Streptozotocin-diabetic versus non-diabetic mouse liver after a control liquid meal: amino acids

Male C57BL/6J mice were made insulin-deficient with streptozotocin, a beta-cell toxin, or were injected with saline. After a 16-hour fast, both groups received a standard liquid diet, and livers were collected two hours later. Free amino acids were measured by capillary electrophoresis time-of-flight mass spectrometry in cation mode.

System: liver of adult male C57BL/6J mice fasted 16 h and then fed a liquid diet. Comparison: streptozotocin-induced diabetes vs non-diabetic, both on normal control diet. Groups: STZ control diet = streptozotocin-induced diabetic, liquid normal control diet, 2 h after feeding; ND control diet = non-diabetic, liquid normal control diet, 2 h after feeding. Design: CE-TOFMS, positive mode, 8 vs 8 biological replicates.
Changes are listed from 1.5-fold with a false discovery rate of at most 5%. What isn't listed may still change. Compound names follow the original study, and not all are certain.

Of 20 compounds tested, 4 were higher and 1 lower in “STZ control diet” than in “ND control diet”.

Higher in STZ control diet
Histidine	1.8-fold, 8/8 agree
Asparagine	1.8-fold, 8/8 agree
Glutamic acid	1.7-fold, 8/8 agree
Glutamine	1.5-fold, 8/8 agree

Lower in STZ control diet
Cysteine	1.8-fold, 8/8 agree

Glutamine, glutamic acid, asparagine and histidine are higher in diabetic liver, whereas cysteine is lower. In insulin deficiency, more amino acids flow to the liver as gluconeogenic substrates. Free cysteine oxidises easily during extraction, so its measured level deserves some caution.